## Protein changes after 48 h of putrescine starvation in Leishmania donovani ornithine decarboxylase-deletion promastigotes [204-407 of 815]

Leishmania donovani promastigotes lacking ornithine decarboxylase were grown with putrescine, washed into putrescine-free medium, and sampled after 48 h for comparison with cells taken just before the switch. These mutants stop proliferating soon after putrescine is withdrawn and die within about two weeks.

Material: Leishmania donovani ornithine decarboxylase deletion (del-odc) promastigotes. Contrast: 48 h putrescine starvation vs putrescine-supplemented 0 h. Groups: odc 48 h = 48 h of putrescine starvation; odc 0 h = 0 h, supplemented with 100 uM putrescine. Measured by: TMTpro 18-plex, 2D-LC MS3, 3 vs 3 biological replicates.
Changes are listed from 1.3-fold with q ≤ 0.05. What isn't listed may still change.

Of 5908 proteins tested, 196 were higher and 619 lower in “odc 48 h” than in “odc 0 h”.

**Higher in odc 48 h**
- LDBPK_352650 – Ubiquitin-like domain-containing protein [E9BSD5] [1.4-fold]
- LDBPK_220570 – C3H1-type domain-containing protein [E9BFS6] [1.4-fold]
- LDBPK_352750 – Uncharacterized protein [E9BSE5] [1.4-fold]
- LDBPK_160460 – Uncharacterized protein [E9BCQ0] [1.4-fold]
- LDBPK_333150 – Uncharacterized protein [E9BPQ3] [1.4-fold]
- LDBPK_320270 – Protein kinase, putative [E9BND2] [1.4-fold]
- LDBPK_312710 – 2-oxoglutarate dehydrogenase, e3 component, lipoamidedehydrogenase-like protein [E9BN41] [1.4-fold]
- LDBPK_231130 – Uncharacterized protein [E9BGD1] [1.4-fold]
- LDBPK_230390 – Uncharacterized protein [E9BG59] [1.4-fold]
- LDBPK_270400 – Autophagy-related protein 9 [E9BIX4] [1.4-fold]
- LDBPK_211910 – Guanine nucleotide-binding protein subunit beta-like protein [E9BFH7] [1.4-fold]
- LDBPK_060630 – Carbonic anhydrase [E9B8S3] [1.4-fold]
- LDBPK_362360 – Vacuolar protein sorting-associated protein 45-like protein [E9BTU5] [1.4-fold]
- LDBPK_330070 – Uncharacterized protein [E9BPT6] [1.4-fold]
- LDBPK_060510 – Uncharacterized protein [E9B8R1] [1.4-fold]
- LDBPK_231050 – Quinone oxidoreductase-like protein [E9BGC4] [1.4-fold]
- LDBPK_170480 – Uncharacterized protein [E9BD69] [1.4-fold]
- LDBPK_120330 – PUM-HD domain-containing protein [E9BB13] [1.4-fold]
- LDBPK_351490 – Arginase [E9BS25] [1.4-fold]
- LDBPK_261030 – 2Fe-2S ferredoxin-type domain-containing protein [E9BIB5] [1.4-fold]
- LDBPK_040820 – Peptide deformylase [E9B847] [1.4-fold]
- LDBPK_030930 – Uncharacterized protein [E9B7W3] [1.4-fold]
- LDBPK_322820 – VASt domain-containing protein [E9BP33] [1.4-fold]
- LDBPK_230470 – Aldose 1-epimerase-like protein [E9BG67] [1.4-fold]
- LDBPK_181090 – Protein kinase A catalytic subunit [E9BDT9] [1.4-fold]
- LDBPK_160750 – Uncharacterized protein [E9BCS8] [1.4-fold]
- LDBPK_291640 – Uncharacterized protein [E9BKW2] [1.4-fold]
- LDBPK_260860 – Heat shock 70 protein-like protein [E9BI98] [1.4-fold]
- LDBPK_251560 – SAM_MT_RSMB_NOP domain-containing protein [E9BHR0] [1.4-fold]
- LDBPK_322200 – CTP_transf_like domain-containing protein [E9BNX2] [1.4-fold]
- LDBPK_352080 – Calcium motive P-type ATPase, putative [E9BS80] [1.4-fold]
- LDBPK_366530 – Chaperone protein DNAj, putative [E9BV10] [1.4-fold]
- LDBPK_352490 – FAA_hydrolase domain-containing protein [E9BSB9] [1.4-fold]
- LDBPK_110360 – Uncharacterized protein [E9BAM4] [1.4-fold]
- LDBPK_360920 – Protein kinase, putative [E9BTF2] [1.4-fold]
- LDBPK_310990 – Uncharacterized protein [E9BMM4] [1.4-fold]
- LDBPK_160930 – Flagellar calcium-binding protein, putative [E9BCU6] [1.4-fold]
- LDBPK_350990 – Aldose 1-epimerase, putative [E9BRX5] [1.4-fold]
- LDBPK_353760 – Uncharacterized protein [E9BSP7] [1.4-fold]
- LDBPK_301950 – Uncharacterized protein [E9BLT8] [1.4-fold]
- LDBPK_310410 – Calpain-like cysteine peptidase, putative [E9BMG5] [1.4-fold]
- LDBPK_343400 – PNPLA domain-containing protein [E9BRD8] [1.3-fold]
- LDBPK_354810 – Glyceraldehyde-3-phosphate dehydrogenase-like protein [E9BT00] [1.3-fold]
- LDBPK_140290 – NAD-dependent epimerase/dehydratase domain-containing protein [E9BBR4] [1.3-fold]
- LDBPK_312470 – Zinc transporter-like protein [E9BN17] [1.3-fold]
- LDBPK_110850 – Alpha/beta hydrolase family, putative [E9BAS3] [1.3-fold]
- LDBPK_201500 – Ubiquitin-like domain-containing protein [E9BEU9] [1.3-fold]
- LDBPK_260120 – Adenine phosphoribosyltransferase [E9BI25] [1.3-fold]
- LDBPK_352540 – Uncharacterized protein [E9BSC4] [1.3-fold]
- LDBPK_290300 – Uncharacterized protein [E9BKH6] [1.3-fold]
- LDBPK_270220 – SET domain-containing protein [E9BIV7] [1.3-fold]
- LDBPK_350050 – 2-oxoisovalerate dehydrogenase beta subunit, mitochondrial, putative [E9BRN7] [1.3-fold]
- LDBPK_070010 – Ubiquitin activating E1 enzyme, putative [E9B8Z7] [1.3-fold]
- LDBPK_355390 – Uncharacterized protein [E9BT58] [1.3-fold]
- LDBPK_200570 – Cytidyltransferase-like domain-containing protein [E9BEK4] [1.3-fold]
- LDBPK_100260 – Uncharacterized protein [E9BA74] [1.3-fold]
- LDBPK_282100 – Ribose 5-phosphate isomerase, putative [E9BJT1] [1.3-fold]
- LDBPK_366250 – Stage V sporulation family protein [E9BUY2] [1.3-fold]
- LDBPK_071070 – Vacuolar membrane-associated protein Iml1 N-terminal domain-containing protein [E9B998] [1.3-fold]
- LDBPK_271040 – Retinoic acid induced 16-like family protein [E9BJ38] [1.3-fold]
- LDBPK_290110 – Uncharacterized protein [E9BKF8] [1.3-fold]
- LDBPK_110130 – NGG1 interacting factor 3-like protein [E9BAK1] [1.3-fold]
- LDBPK_180730 – Dynein-light chain-protein, putative [E9BDQ3] [1.3-fold]
- LDBPK_230430 – ATP-binding cassette protein subfamily G, member 5, putative [E9BG63] [1.3-fold]
- LDBPK_071060 – Uncharacterized protein [E9B996] [1.3-fold]
- LDBPK_360240 – Dolichol-phosphate mannosyltransferase subunit 1 [E9BT83] [1.3-fold]
- LDBPK_030630 – Uncharacterized protein [E9B7T1] [1.3-fold]
- LDBPK_367130 – 4HBT domain-containing protein [E9BV69] [1.3-fold]
- LDBPK_010060 – Uncharacterized protein [E9B771] [1.3-fold]
- LDBPK_050650 – Leucine Rich repeat family protein [E9B8F5] [1.3-fold]
- LDBPK_070260 – Mitochondrial calcium uptake 1, putative [E9B922] [1.3-fold]
- LDBPK_250950 – SLBP_RNA_bind domain-containing protein [E9BHJ9] [1.3-fold]
- LDBPK_281580 – ATPase, putative [E9BJM9] [1.3-fold]
- LDBPK_292280 – tRNA-uridine aminocarboxypropyltransferase [E9BL25] [1.3-fold]
- LDBPK_241420 – Uncharacterized protein [E9BH05] [1.3-fold]
- LDBPK_300730 – Fumarylacetoacetate (FAA) hydrolase family protein [E9BLG6] [1.3-fold]
- LDBPK_323920 – Kinetoplast-associated protein p18-2, putative [E9BPE2] [1.3-fold]
- LDBPK_365640 – BCS1 N terminal family protein [E9BUS1] [1.3-fold]
- LDBPK_365830 – G-actin binding protein, putative [E9BUU0] [1.3-fold]
- LDBPK_302420 – Pre-mRNA cleavage complex II Clp1-like protein [E9BLY5] [1.3-fold]
- LDBPK_261970 – Electon transport protein SCO1/SCO2, putative [E9BIK8] [1.3-fold]
- LDBPK_301630 – Ferric reductase, putative [E9BLQ6] [1.3-fold]
- LDBPK_080180 – Leucine-rich repeat protein (LRRP) [E9B9C3] [1.3-fold]
- LDBPK_340220 – Uncharacterized protein [E9BQH6] [1.3-fold]
- LDBPK_271310 – Uncharacterized protein [E9BJ63] [1.3-fold]
- LDBPK_251200 – LMBR1-like membrane family protein [E9BHM4] [1.3-fold]
- LDBPK_190730 – Methyltransf_12 domain-containing protein [E9BE68] [1.3-fold]
- LDBPK_100870 – Hypothetical_protein_conserved [E9BAD2] [1.3-fold]
- LDBPK_302930 – Mitogen-activated protein kinase 5, putative [E9BM36] [1.3-fold]
- LDBPK_341060 – p-glycoprotein [E9BQQ7] [1.3-fold]
- LDBPK_110560 – Protein kinase, putative [E9BAP4] [1.3-fold]
- LDBPK_280660 – Protein kinase, putative [E9BKA4] [1.3-fold]
- LDBPK_312980 – Aldehyde reductase, putative [E9BN68] [1.3-fold]
- LDBPK_210660 – Uncharacterized protein [E9BF51] [1.3-fold]
- LDBPK_322700 – GPI transamidase component Tta1, putative [E9BP21] [1.3-fold]

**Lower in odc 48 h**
- LDBPK_280170 – Phopshatase, putative [E9BK57] [2.2-fold]
- LDBPK_220004 – 60S ribosomal protein L11 (L5, L16) [E9BFL1] [2.2-fold]
- LDBPK_241840 – Inhibitor of cysteine peptidase [E9BH46] [2.2-fold]
- LDBPK_290580 – Exonuclease domain-containing protein [E9BKK4] [2.2-fold]
- LDBPK_171170 – Hypothetical_protein_conserved [E9BDD9] [2.2-fold]
- LDBPK_270150 – C3H1-type domain-containing protein [E9BIV0] [2.1-fold]
- LDBPK_340910 – 60S ribosomal protein L13a, putative [E9BQP3] [2.1-fold]
- LDBPK_291310 – Uncharacterized protein [E9BKS7] [2.1-fold]
- LDBPK_221370 – 40S ribosomal protein L14, putative [E9BG02] [2.1-fold]
- LDBPK_201670 – Uncharacterized protein [E9BEW5] [2.1-fold]
- LDBPK_354620 – SET domain family protein [E9BSY1] [2.1-fold]
- LDBPK_220630 – Protein kinase, putative [E9BFT2] [2.1-fold]
- LDBPK_310010 – 5-methyltetrahydropteroyltriglutamate--homocysteine S-methyltransferase [E9BMC4] [2.1-fold]
- LDBPK_364730 – 60S ribosomal protein L18, putative [E9BUI1] [2.1-fold]
- LDBPK_364720 – Uncharacterized protein [E9BUI0] [2.1-fold]
- LDBPK_332070 – Ribosomal protein L37 [E9BQD7] [2.1-fold]
- LDBPK_351440 – 60S ribosomal protein L2, putative [E9BS20] [2.1-fold]
- LDBPK_100840 – DFRP_C domain-containing protein [E9BAC9] [2.1-fold]
- LDBPK_030390 – MFS transporter, putative [E9B7Q7] [2.1-fold]
- LDBPK_041020 – rRNA biogenesis protein RRP36 [E9B867] [2-fold]
- LDBPK_060550 – Uncharacterized protein [E9B8R5] [2-fold]
- LDBPK_240390 – Uncharacterized protein [E9BGQ1] [2-fold]
- LDBPK_161570 – Kinesin, putative [E9BD08] [2-fold]
- LDBPK_260530 – Uncharacterized protein [E9BI66] [2-fold]
- LDBPK_282060 – Zinc transporter, putative [E9BJS7] [2-fold]
- LDBPK_120820 – RING-type domain-containing protein [E9BB64] [2-fold]
- LDBPK_361130 – Ribosomal protein L24, putative [E9BTH3] [2-fold]
- LDBPK_331170 – Uncharacterized protein [E9BQ46] [2-fold]
- LDBPK_250830 – DNL-type domain-containing protein [E9BHI7] [2-fold]
- LDBPK_302740 – TPR domain protein, conserved [E9BM17] [2-fold]
- LDBPK_363950 – 60S ribosomal protein L10a, putative [E9BUA3] [2-fold]
- LDBPK_361230 – Uncharacterized protein [E9BTI2] [2-fold]
- LDBPK_363650 – Uncharacterized protein [E9BU74] [2-fold]
- LDBPK_350400 – 40S ribosomal protein S3a [E9BRS2] [2-fold]
- LDBPK_342900 – Uncharacterized protein [E9BR88] [2-fold]
- LDBPK_061100 – Fe2OG dioxygenase domain-containing protein [E9B8X0] [2-fold]
- LDBPK_261610 – 40S ribosomal protein S33, putative [E9BIH3] [1.9-fold]
- LDBPK_361190 – Uncharacterized protein [E9BTH8] [1.9-fold]
- LDBPK_030420 – 60S acidic ribosomal protein P2, putative [E9B7R0] [1.9-fold]
- LDBPK_320770 – Outer_row_dynein-assembly_protein_7/GeneDB:LmjF.3 2.0730 [E9BNI1] [1.9-fold]
- LDBPK_080660 – J domain-containing protein [E9B9H1] [1.9-fold]
- LDBPK_303610 – Cytochrome p450-like protein [E9BMA4] [1.9-fold]
- LDBPK_354470 – Uncharacterized protein [E9BSW7] [1.9-fold]
- LDBPK_110820 – Uncharacterized protein [E9BAS0] [1.9-fold]
- LDBPK_262560 – Serine/threonine-protein phosphatase [E9BIR7] [1.9-fold]
- LDBPK_091460 – F-box domain-containing protein [E9BA31] [1.9-fold]
- LDBPK_323220 – Chaperone protein DNAj, putative [E9BP72] [1.9-fold]
- LDBPK_350320 – Serine palmitoyltransferase, putative [E9BRR4] [1.9-fold]
- LDBPK_342150 – Uncharacterized protein [E9BR13] [1.9-fold]
- LDBPK_365770 – PCIF1_WW domain-containing protein [E9BUT4] [1.9-fold]
- LDBPK_180440 – Phosphatidic acid phosphatase, putative [E9BDM5] [1.9-fold]
- LDBPK_170950 – Uncharacterized protein [E9BDB6] [1.9-fold]
- LDBPK_365680 – UBX domain-containing protein 11 [E9BUS5] [1.9-fold]
- LDBPK_360990 – 40S ribosomal protein S18, putative [E9BTF9] [1.9-fold]
- LDBPK_312170 – Uncharacterized protein [E9BMY8] [1.9-fold]
- LDBPK_282360 – Ribosomal protein S29, putative [E9BJV7] [1.9-fold]
- LDBPK_351010 – Uncharacterized protein [E9BRX7] [1.9-fold]
- LDBPK_050130 – Protein kinase, putative [E9B8A3] [1.9-fold]
- LDBPK_362490 – Tyrosine aminotransferase [E9BTV8] [1.9-fold]
- LDBPK_281050 – 40S ribosomal protein S14 [E9BKE3] [1.9-fold]
- LDBPK_210360 – Uncharacterized protein [E9BF21] [1.9-fold]
- LDBPK_302760 – Uncharacterized protein [E9BM19] [1.9-fold]
- LDBPK_323140 – ATP binding protein-like protein [E9BP64] [1.9-fold]
- LDBPK_201220 – Calpain-like cysteine peptidase, putative [E9BES1] [1.9-fold]
- LDBPK_367290 – Delta8 fatty acid desaturase-like protein [E9BV85] [1.9-fold]
- LDBPK_350640 – Beta-fructofuranosidase-like protein [E9BRU1] [1.9-fold]
- LDBPK_100790 – Uncharacterized protein [E9BAC4] [1.9-fold]
- LDBPK_290290 – D-lactate dehydrogenase-like protein [E9BKH5] [1.9-fold]
- LDBPK_350380 – Thioredoxin domain-containing protein [E9BRS0] [1.9-fold]
- LDBPK_330830 – CYC2-like cyclin, putative [E9BQ12] [1.8-fold]
- LDBPK_363210 – Cullin-like protein [E9BU30] [1.8-fold]
- LDBPK_362850 – Mitochondrial ATP-dependent zinc metallopeptidase, putative [E9BTZ4] [1.8-fold]
- LDBPK_354990 – Uncharacterized protein [E9BT18] [1.8-fold]
- LDBPK_151200 – 60S acidic ribosomal protein P2 [E9BCF8] [1.8-fold]
- LDBPK_130860 – Uncharacterized protein [E9BBG0] [1.8-fold]
- LDBPK_321550 – rRNA processing family protein [E9BNQ8] [1.8-fold]
- LDBPK_110960 – 40S ribosomal protein S5 [E9BAT4] [1.8-fold]
- LDBPK_365620 – NADH dehydrogenase, putative [E9BUR9] [1.8-fold]
- LDBPK_290180 – Uncharacterized protein [E9BKG4] [1.8-fold]
- LDBPK_181250 – Pre-RNA processing PIH1/Nop17 family protein [E9BDV5] [1.8-fold]
- LDBPK_262020 – Uncharacterized protein [E9BIL3] [1.8-fold]
- LDBPK_300400 – Hydrolase_4 domain-containing protein [E9BLD4] [1.8-fold]
- LDBPK_171540 – Uncharacterized protein [E9BDH6] [1.8-fold]
- LDBPK_321100 – Uncharacterized protein [E9BNL3] [1.8-fold]
- LDBPK_170890 – Kinesin-like protein [E9BDB0] [1.8-fold]
- LDBPK_150170 – Protein phosphatase 2C, putative [E9BC58] [1.8-fold]
- LDBPK_151610 – Radical SAM core domain-containing protein [E9BCK0] [1.8-fold]
- LDBPK_010710 – PLAC8_family_putative/Pfam:PF04749 [E9B7D5] [1.8-fold]
- LDBPK_100130 – Uncharacterized protein [E9BA61] [1.8-fold]
- LDBPK_101460 – Fatty acid desaturase, putative [E9BAI8] [1.8-fold]
- LDBPK_260840 – 40S ribosomal protein S16, putative [E9BI96] [1.8-fold]
- LDBPK_240160 – Phosducin domain-containing protein [E9BGM8] [1.8-fold]
- LDBPK_323820 – 3-hydroxyisobutyryl-coenzyme a hydrolase-like protein [E9BPD2] [1.8-fold]
- LDBPK_150350 – Ecotin, putative [E9BC76] [1.8-fold]
- LDBPK_171590 – Uncharacterized protein [E9BDI1] [1.8-fold]
- LDBPK_080550 – Uncharacterized protein [E9B9G0] [1.8-fold]
- LDBPK_240710 – Hypothetical predicted multi-pass transmembrane protein [E9BGT3] [1.7-fold]
- LDBPK_363940 – 40S ribosomal protein S27-1, putative [E9BUA2] [1.7-fold]
- LDBPK_071000 – Ubiquitin-conjugating enzyme e2, putative [E9B991] [1.7-fold]
- LDBPK_330960 – 40S ribosomal protein S3, putative [E9BQ25] [1.7-fold]
- LDBPK_270570 – UBA domain-containing protein [E9BIZ0] [1.7-fold]
- LDBPK_354400 – Uncharacterized protein [E9BSW0] [1.7-fold]
- LDBPK_311760 – Uncharacterized protein [E9BMV0] [1.7-fold]
- LDBPK_292560 – Heat shock protein 20, putative [E9BL53] [1.7-fold]
- LDBPK_261270 – JmjC domain-containing protein [E9BID9] [1.7-fold]
- LDBPK_282750 – 40S ribosomal protein S17, putative [E9BJZ5] [1.7-fold]
- LDBPK_354980 – Tubulin tyrosine ligase, putative [E9BT17] [1.7-fold]
- LDBPK_361310 – 40S ribosomal protein S9, putative [E9BTJ0] [1.7-fold]
- LDBPK_201110 – Uncharacterized protein [E9BER0] [1.7-fold]